EEF1G (Elongation factor 1-gamma), Bos taurus [Q3SZV3]

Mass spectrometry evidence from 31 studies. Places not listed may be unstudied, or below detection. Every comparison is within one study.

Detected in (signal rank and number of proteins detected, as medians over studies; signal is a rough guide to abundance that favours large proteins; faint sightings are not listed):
• MDBK cells (Bos taurus with Caprine alphaherpesvirus 1)  #84 of 3100 (1 study)
• myoblasts  #120 of 4800 (1 study)
• MDBK cells  #99 of 3100 (1 study)
• endometrial epithelial cells  #75 of 1700 (1 study)
• submandibular gland  #130 of 3100 (1 study)
• anterior pituitary  #160 of 3800 (1 study)
• corpus luteum  #130 of 1700 (1 study)
• oocytes  #80 of 700 (2 studies, 54 to 110)
• cumulus cells  #140 of 2100 (1 study)
• 8-12 cell embryo  #140 of 1600 (1 study)
• rumen epithelium  #210 of 3000 (1 study)
• granulosa cells  #240 of 4100 (1 study)
• embryo  #170 of 1700 (1 study)
• 4-6 cell embryo  #170 of 1600 (1 study)
• milk somatic cells  #220 of 1500 (1 study)
• testis  #370 of 4400 (1 study)
• kidney  #470 of 5200 (1 study)
• blastocyst  #330 of 2000 (1 study)
• arcuate nucleus  #540 of 4300 (1 study)
• skeletal muscle  #340 of 940 (1 study)
• longissimus thoracis muscle  #270 of 600 (1 study)
• cerebral cortex  #450 of 1200 (1 study)
• sperm  #710 of 1700 (3 studies, 650 to 1100)
• vitreous humor  #620 of 1200 (1 study)
• liver  #500 of 720 (1 study)

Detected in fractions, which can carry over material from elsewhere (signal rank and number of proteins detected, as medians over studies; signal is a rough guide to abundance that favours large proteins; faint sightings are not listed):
• BL20 cells, extracellular vesicles (Bos taurus with Theileria annulata)  #100 of 810 (1 study)
• lens cortex, insoluble fraction  #160 of 1200 (1 study)
• fetal bovine serum, small extracellular vesicles  #170 of 800 (1 study)
• lens cortex, soluble fraction  #170 of 710 (1 study)
• uterine fluid, extracellular vesicles  #380 of 2100 (1 study)

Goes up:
• culture medium of knee articular cartilage explants from 1-2-week-old calves | TNFα/IL-6/sIL-6R cytokines vs untreated | 3.6-fold (n=3)
• culture medium of knee articular cartilage explants from 1-2-week-old calves | injury plus cytokines vs untreated | 2.4-fold (n=3)

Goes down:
• culture medium of knee articular cartilage explants from 1-2-week-old calves | dexamethasone vs none, both with injury plus cytokines | 5-fold (n=3)
• primary bovine myoblast lines derived from skeletal muscle and expanded in culture | conventional differentiation medium vs undifferentiated myoblasts in myoblast medium | 1.8-fold (n=2)

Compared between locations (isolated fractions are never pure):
• Bos taurus decellularized extracellular matrix | ovarian cortex vs ovarian medulla | 1.5-fold lower (n=10)